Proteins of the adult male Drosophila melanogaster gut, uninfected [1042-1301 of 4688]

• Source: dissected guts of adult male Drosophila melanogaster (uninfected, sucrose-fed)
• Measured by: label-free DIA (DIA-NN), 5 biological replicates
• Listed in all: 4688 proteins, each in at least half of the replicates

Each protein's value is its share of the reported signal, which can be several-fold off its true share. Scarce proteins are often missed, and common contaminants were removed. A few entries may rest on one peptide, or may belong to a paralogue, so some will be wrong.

Rank	Gene	Protein	Amount (%)	Seen in
1042	Jon44E	Jonah 44E, isoform A	0.013	5/5
1043	Dmel\CG8888	GH26015p	0.013	5/5
1044	eIF4E1	Eukaryotic translation initiation factor 4E1	0.013	5/5
1045	Dmel\CG12065	Uncharacterized protein, isoform G	0.013	5/5
1046	mRpL2	Mitochondrial ribosomal protein L2	0.013	5/5
1047	Dmel\CG17593	PAT complex subunit CCDC47	0.013	5/5
1048	Argl	Argininosuccinate lyase, isoform B	0.013	5/5
1049	cl	Thioredoxin domain-containing protein 17	0.013	5/5
1050	Dmel\CG13658	CHK domain-containing protein	0.013	5/5
1051	Acp	GH10507p	0.013	5/5
1052	osi	Electron transfer flavoprotein regulatory factor 1 homolog	0.013	5/5
1053	Fkbp59	FK506-binding protein 59	0.013	5/5
1054	YME1L	ATP-dependent zinc metalloprotease YME1L	0.013	5/5
1055	ND-B15	NADH dehydrogenase [ubiquinone] 1 beta subcomplex subunit 4	0.013	5/5
1056	Galphaq	G protein alpha q subunit	0.013	5/5
1057	Dmel\CG2915	Zinc carboxypeptidase A 1	0.013	5/5
1058	Stip1	Stress-induced-phosphoprotein 1	0.013	5/5
1059	Drat	Death resistor Adh domain containing target, isoform C	0.013	5/5
1060	mew	Integrin alpha-PS1	0.013	5/5
1061	Dmel\CG6908	Uncharacterized protein, isoform A	0.013	5/5
1062	Dmel\CG1824	Mitochondrial potassium channel ATP-binding subunit	0.013	5/5
1063	lig	Protein lingerer	0.013	5/5
1064	Pka-R2	cAMP-dependent protein kinase type II regulatory subunit	0.013	5/5
1065	Dmel\CG14342	IP04288p	0.013	5/5
1066	Dmel\CG5510	RE50040p	0.013	5/5
1067	bel	ATP-dependent RNA helicase bel	0.013	5/5
1068	ste24a	CAAX prenyl protease	0.013	5/5
1069	Dek	Dek, isoform B	0.013	5/5
1070	Mtch	LD43650p	0.013	5/5
1071	Gfat2	Glutamine--fructose-6-phosphate transaminase (isomerizing)	0.013	5/5
1072	CtsF	Cathepsin F	0.013	5/5
1073	Dmel\CG14820	Zinc carboxypeptidase A 1	0.013	5/5
1074	Dmel\CG11200	Carbonyl reductase, isoform A	0.013	5/5
1075	RpS21	Small ribosomal subunit protein eS21	0.013	5/5
1076	PpD3	Protein-serine/threonine phosphatase	0.013	5/5
1077	cher	Filamin-A	0.013	5/5
1078	cora	Protein 4.1 homolog	0.013	5/5
1079	Dmel\CG9953	Serine protease K12H4.7	0.013	5/5
1080	Aldh7A1	Aldehyde dehydrogenase (NAD(+))	0.013	5/5
1081	tau	Microtubule-associated protein	0.013	5/5
1082	Tep4	Thioester-containing protein 4, isoform C	0.013	5/5
1083	CG3760	Protein CDV3 homolog	0.013	5/5
1084	RpLP0-like	Ribosome assembly factor mrt4	0.013	5/5
1085	pic	DNA damage-binding protein 1	0.013	5/5
1086	Nopp140	Nopp140, isoform E	0.013	5/5
1087	path	Proton-coupled amino acid transporter-like protein pathetic	0.013	5/5
1088	p38b	Mitogen-activated protein kinase p38b	0.013	5/5
1089	Rab18	GH11193p	0.013	5/5
1090	Sec22	Secretory 22, isoform B	0.013	5/5
1091	CtsL1	Cathepsin L1	0.013	5/5
1092	Dmel\CG8839	LD05247p	0.013	5/5
1093	Dmel\CG42371	GH19557p	0.013	5/5
1094	Lerp	Lysosomal enzyme receptor protein, isoform E	0.013	5/5
1095	Yif1	Yip1d-interacting factor 1, isoform C	0.012	5/5
1096	Dmel\CG3420	RE40412p	0.012	5/5
1097	Abcd1	ATP-binding cassette sub-family D member 1	0.012	5/5
1098	eff	Ubiquitin-conjugating enzyme E2-17 kDa	0.012	5/5
1099	AP-1gamma	AP-1 complex subunit gamma	0.012	5/5
1100	pug	C-1-tetrahydrofolate synthase, cytoplasmic	0.012	5/5
1101	AhcyL2/AhcyL1	Adenosylhomocysteinase-like 2	0.012	5/5
1102	Prestin	FI18412p1	0.012	5/5
1103	Dmel\CG7523	Transmembrane protein 192	0.012	5/5
1104	clu	Protein clueless	0.012	5/5
1105	Calx	Na/Ca-exchange protein, isoform G	0.012	5/5
1106	anon-WO0172774.89	Uncharacterized protein, isoform A	0.012	5/5
1107	Mecr	Enoyl-[acyl-carrier-protein] reductase, mitochondrial	0.012	5/5
1108	Dmel\CG33301	Uncharacterized protein, isoform A	0.012	4/5
1109	CG31367	Uncharacterized protein, isoform C	0.012	5/5
1110	FeCh	Ferrochelatase, mitochondrial	0.012	5/5
1111	CG10977	Uncharacterized protein, isoform F	0.012	5/5
1112	AIMP2	Probable aminoacyl tRNA synthase complex-interacting multifunctional protein 2	0.012	5/5
1113	bonsai	Small ribosomal subunit protein uS15m	0.012	5/5
1114	Dmel\CG10877	LP04613p	0.012	5/5
1115	meigo	Solute carrier family 35 member B1 homolog	0.012	5/5
1116	Gk1	Glycerol kinase	0.012	5/5
1117	sgll	Pyridoxal 5'-phosphate synthase	0.012	5/5
1118	Pgant9	Putative polypeptide N-acetylgalactosaminyltransferase 9	0.012	5/5
1119	Dmel\CG13284	RE48687p	0.012	5/5
1120	mt:ND3	NADH-ubiquinone oxidoreductase chain 3	0.012	5/5
1121	Dmel\CG7025	Peptidase_M14 domain-containing protein	0.012	5/5
1122	Glys	Glycogen [starch] synthase	0.012	5/5
1123	Grx1	Glutaredoxin-2, mitochondrial	0.012	5/5
1124	Cyp4d14	Probable cytochrome P450 4d14	0.012	5/5
1125	Dmel\CG9839	LD40589p	0.012	5/5
1126	ND-B14.5A	NADH dehydrogenase [ubiquinone] 1 alpha subcomplex subunit 7	0.012	5/5
1127	epsilonTry	Trypsin epsilon	0.012	5/5
1128	Afg3l2	AFG3 like matrix AAA peptidase subunit 2, isoform A	0.012	5/5
1129	Cyp6d4	Probable cytochrome P450 6d4	0.012	5/5
1130	Usp14	Ubiquitin carboxyl-terminal hydrolase	0.012	5/5
1131	Dad1	Dolichyl-diphosphooligosaccharide--protein glycosyltransferase subunit DAD1	0.012	5/5
1132	CG3364	GH17623p	0.012	5/5
1133	Cyp6a20	Probable cytochrome P450 6a20	0.012	5/5
1134	Cyp6w1	Probable cytochrome P450 6w1	0.012	5/5
1135	Cyp4ad1	Probable cytochrome P450 4ad1	0.012	5/5
1136	LManI	Alpha-mannosidase	0.012	5/5
1137	Marc	FI02892p	0.012	5/5
1138	Dmel\CG5793	oxaloacetate tautomerase	0.012	5/5
1139	CDase	Neutral ceramidase	0.012	5/5
1140	Dmel\CG31810	RE06583p	0.012	5/5
1141	GstE10	Glutathione S transferase E10, isoform A	0.012	5/5
1142	Gp210	Nuclear pore membrane glycoprotein 210	0.012	5/5
1143	SmydA-9	SET and MYND domain containing, arthropod-specific, member 9, isoform A	0.012	5/5
1144	Jon25Biii	Jonah 25Biii	0.012	5/5
1145	mTTF	Transcription termination factor, mitochondrial	0.012	5/5
1146	L2HGDH	L-2-hydroxyglutarate dehydrogenase, mitochondrial	0.012	5/5
1147	eIF2Bdelta	Eukaryotic translation initiation factor 2B subunit delta, isoform A	0.012	5/5
1148	Reg-2	Rhythmically expressed gene 2 protein	0.012	5/5
1149	Trp1	Translocation protein SEC62	0.012	5/5
1150	nrv3	Nervana 3, isoform E	0.012	5/5
1151	SmD3	Small nuclear ribonucleoprotein Sm D3	0.012	5/5
1152	ThrRS	Threonine--tRNA ligase	0.012	5/5
1153	Ldh	L-lactate dehydrogenase	0.012	5/5
1154	CG10220	RH47216p	0.012	5/5
1155	CRAT	Carnitine O-Acetyl-Transferase, isoform A	0.012	5/5
1156	Dmel\CG13850	GH07286p	0.012	5/5
1157	Cyp6a21	Probable cytochrome P450 6a21	0.012	5/5
1158	Spase12	Signal peptidase complex subunit 1	0.012	5/5
1159	ArfGAP1	ADP-ribosylation factor GTPase activating protein 1, isoform A	0.012	5/5
1160	chb	CLIP-associating protein	0.012	5/5
1161	Acox1	Acyl-coenzyme A oxidase 1	0.012	5/5
1162	CG11673	Uncharacterized protein	0.012	5/5
1163	Dmel\CG4752	FI03324p	0.012	5/5
1164	Sec24CD	Secretory 24CD, isoform C	0.012	5/5
1165	DCTN2-p50	Dynactin subunit 2	0.012	5/5
1166	TfIIS	Transcription elongation factor S-II	0.012	5/5
1167	Prosalpha2	Proteasome subunit alpha type-2	0.012	5/5
1168	Ndae1	Anion exchange protein	0.012	5/5
1169	ALiX	ALG-2 interacting protein X	0.012	5/5
1170	Kank	Kank, isoform D	0.012	5/5
1171	Nop60B	H/ACA ribonucleoprotein complex subunit 4	0.012	5/5
1172	dy	Dusky	0.011	5/5
1173	ND-ACP	Acyl carrier protein, mitochondrial	0.011	5/5
1174	mge	Mitochondrial import receptor subunit TOM22 homolog	0.011	5/5
1175	Uev1A	GEO06356p1	0.011	5/5
1176	IleRS	Isoleucine--tRNA ligase	0.011	5/5
1177	CG12375	Beta-lactamase-like protein 2 homolog	0.011	5/5
1178	Ras85D	Ras-like protein 1	0.011	5/5
1179	Naa15-16	N(Alpha)-acetyltransferase 15/16, isoform A	0.011	5/5
1180	ND-B14.5B	NADH dehydrogenase [ubiquinone] 1 subunit C2	0.011	5/5
1181	Srp72	Signal recognition particle subunit SRP72	0.011	5/5
1182	Hsp60C	60 kDa heat shock protein homolog 2, mitochondrial	0.011	4/5
1183	nst	Phosphoacetylglucosamine mutase	0.011	5/5
1184	Svil	Supervillin, isoform AE	0.011	5/5
1185	rept	RuvB-like helicase 2	0.011	5/5
1186	Zip99C	Zinc transporter ZIP13 homolog	0.011	5/5
1187	Ugt37B1	RE52038p	0.011	5/5
1188	KP78a	Serine/threonine-protein kinase par-1	0.011	5/5
1189	Dmel\CG10086	RE33762p	0.011	5/5
1190	CCT3	T-complex protein 1 subunit gamma	0.011	5/5
1191	Obsc	Protein Obscurin	0.011	5/5
1192	AIF	Putative apoptosis-inducing factor 1, mitochondrial	0.011	5/5
1193	HnRNP-K	Heterogeneous nuclear ribonucleoprotein K, isoform C	0.011	5/5
1194	CG17633	Zinc carboxypeptidase A 1	0.011	5/5
1195	CT19744	Uncharacterized protein, isoform B	0.011	5/5
1196	pix	Protein Pixie	0.011	5/5
1197	Cyp309a1	Probable cytochrome P450 309a1	0.011	5/5
1198	HIP/HIP-R	Hsc70-interacting protein 1	0.011	5/5
1199	Dmel\CG13907	GH22266p	0.011	5/5
1200	Atg8a	Autophagy-related 8a, isoform A	0.011	5/5
1201	Dmel\CG2076	RH72958p	0.011	5/5
1202	Vha14-1	V-type proton ATPase subunit F 1	0.011	5/5
1203	kra	Protein krasavietz	0.011	5/5
1204	fray	Non-specific serine/threonine protein kinase	0.011	5/5
1205	Mic26-27	MICOS complex subunit	0.011	5/5
1206	NHP2	H/ACA ribonucleoprotein complex subunit 2	0.011	5/5
1207	Map205	205 kDa microtubule-associated protein	0.011	5/5
1208	NT5E-2	Ecto-5'-nucleotidase 2, isoform A	0.011	5/5
1209	CG117799	Mitochondrial import inner membrane translocase subunit TIM44	0.011	5/5
1210	128up	Guanylate binding protein 128up	0.011	5/5
1211	mago	Protein mago nashi	0.011	5/5
1212	bbc	Bb in a boxcar, isoform C	0.011	5/5
1213	Snx6	Sorting nexin 6, isoform B	0.011	5/5
1214	ifc	Sphingolipid delta(4)-desaturase DES1	0.011	5/5
1215	Txl	AT08565p	0.011	5/5
1216	Cyp9f3	Cytochrome P450 9f3	0.011	5/5
1217	La	La protein homolog	0.011	5/5
1218	Cyp6a9/Cyp6a21	Cytochrome P450 6a9	0.011	5/5
1219	Dmel\CG14657	LD28447p	0.011	5/5
1220	Prx4	thioredoxin-dependent peroxiredoxin	0.011	5/5
1221	ACSL1	Long-chain-fatty-acid--CoA ligase	0.011	5/5
1222	tsu	RNA-binding protein 8A	0.011	5/5
1223	Dmel\CG8066	GEO08281p1	0.011	5/5
1224	Prps	Ribose-phosphate diphosphokinase	0.011	5/5
1225	Dmel\CG8132	omega-amidase	0.011	5/5
1226	anon-WO0140519.232	Uncharacterized protein, isoform A	0.011	5/5
1227	Dmel\CG13325	GH20325p	0.011	5/5
1228	l(1)G0289	LD40707p	0.011	5/5
1229	loopin-1	Cytosol aminopeptidase	0.011	4/5
1230	veli	Protein lin-7 homolog	0.011	5/5
1231	mRpL12	GM03767p	0.011	5/5
1232	Rae1	Protein Rae1	0.011	5/5
1233	Dmel\CG32638	FI19011p1	0.011	5/5
1234	Pis	CDP-diacylglycerol--inositol 3-phosphatidyltransferase	0.011	5/5
1235	Sec23	Protein transport protein SEC23	0.011	5/5
1236	Mo25	Protein Mo25	0.011	5/5
1237	Dmel\CG6830	RE03989p	0.011	5/5
1238	CG3884	SD23764p	0.011	5/5
1239	Cam	Calmodulin	0.011	5/5
1240	NP15.6	NADH dehydrogenase [ubiquinone] 1 beta subcomplex subunit 11, mitochondrial	0.011	5/5
1241	Dmel\CG10513	GH13495p	0.011	5/5
1242	pont	RuvB-like helicase 1	0.011	5/5
1243	EMC2B	ER membrane protein complex subunit 2	0.011	5/5
1244	CG18473	Phosphotriesterase-related protein	0.011	5/5
1245	GstD2	Glutathione S-transferase D2	0.011	5/5
1246	msk	D-Importin 7/RanBP7	0.011	5/5
1247	mdu	Meduse	0.011	5/5
1248	CG7489	TIL domain-containing protein	0.011	5/5
1249	Srp54k	Signal recognition particle 54 kDa protein	0.011	5/5
1250	Dmel\CG5854	LD23561p	0.011	5/5
1251	Sdb	SAXO downstream of blistered	0.011	5/5
1252	mgr	Prefoldin subunit 3	0.011	5/5
1253	Fit1	Unc-112-related protein	0.011	5/5
1254	Pex14	Peroxisomal membrane protein PEX14	0.011	5/5
1255	Non2	LD45195p	0.011	5/5
1256	Trs31	Trafficking protein particle complex subunit 5	0.01	5/5
1257	AAF47782	Uncharacterized protein, isoform E	0.01	5/5
1258	loj	LD30746p	0.01	5/5
1259	Tina-1	Troponin C-akin-1 protein	0.01	5/5
1260	mRpL22	Large ribosomal subunit protein uL22m	0.01	5/5
1261	Acox57D-d	Acyl-coenzyme A oxidase	0.01	5/5
1262	S-Lap1	Cytosol aminopeptidase	0.01	4/5
1263	Mco1	FI03373p	0.01	5/5
1264	Dmel\CG12926	FI02944p	0.01	5/5
1265	poe	Protein purity of essence	0.01	5/5
1266	rin	AT27578p	0.01	5/5
1267	Vps13	Intermembrane lipid transfer protein Vps13	0.01	5/5
1268	Dmel\CG30122	Uncharacterized protein, isoform C	0.01	5/5
1269	Pgant6/Pgant4	N-acetylgalactosaminyltransferase 6	0.01	5/5
1270	BEST:GH22856	Glycogen debranching enzyme	0.01	5/5
1271	pst	GH06117p	0.01	5/5
1272	Atx2	Ataxin-2 homolog	0.01	5/5
1273	Dmel\CG5787	LD23647p	0.01	5/5
1274	P5cr-2	Pyrroline-5-carboxylate reductase	0.01	5/5
1275	Arpc1	Actin-related protein 2/3 complex subunit	0.01	5/5
1276	Dmel\CG10184	LD34157p	0.01	5/5
1277	Srlp	LP03547p	0.01	5/5
1278	Nepl21	Neprilysin-like 21	0.01	5/5
1279	tmod	Tropomodulin, isoform N	0.01	5/5
1280	Fpps	Farnesyl pyrophosphate synthase	0.01	5/5
1281	alpha-PheRS	Phenylalanine--tRNA ligase alpha subunit	0.01	5/5
1282	Sfp70A4	GEO11768p1	0.01	5/5
1283	uex	Unextended protein	0.01	5/5
1284	Sfp33A3	GEO13384p1	0.01	5/5
1285	Dmel\CG4872	Ketimine reductase mu-crystallin	0.01	5/5
1286	Sar1	small monomeric GTPase	0.01	5/5
1287	Nmt	Glycylpeptide N-tetradecanoyltransferase	0.01	5/5
1288	Sec16	Secretory 16, isoform I	0.01	5/5
1289	lectin-30A	IP20609p	0.01	5/5
1290	Dmel\CG4301	Phospholipid-transporting ATPase	0.01	5/5
1291	Pp1alpha-96A/flw	Serine/threonine-protein phosphatase alpha-1 isoform	0.01	5/5
1292	mRpS5	Mitochondrial ribosomal protein S5, isoform A	0.01	5/5
1293	Dmel\CG9775	RE74585p	0.01	5/5
1294	Arl8	ADP-ribosylation factor-like protein 8	0.01	5/5
1295	SH3PX1	Sorting nexin	0.01	5/5
1296	AP-1sigma	AP complex subunit sigma	0.01	5/5
1297	Inos	Inositol-3-phosphate synthase	0.01	5/5
1298	lace	serine C-palmitoyltransferase	0.01	5/5
1299	CG13601	Putative OPA3-like protein CG13603	0.01	5/5
1300	Dmel\CG31098	CHK domain-containing protein	0.01	5/5
1301	NitFhit	Nitrilase and fragile histidine triad fusion protein NitFhit	0.01	5/5